# Felis catus PAPSS1 (Uncharacterized protein) [A0ABI7ZHP6]

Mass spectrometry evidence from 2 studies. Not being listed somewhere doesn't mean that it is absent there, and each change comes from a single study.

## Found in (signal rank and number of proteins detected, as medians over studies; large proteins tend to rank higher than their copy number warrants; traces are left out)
renal medulla: #1200 of 2400 (1 study)
renal cortex: #1200 of 2600 (1 study)
oocytes: #1900 of 3200 (1 study)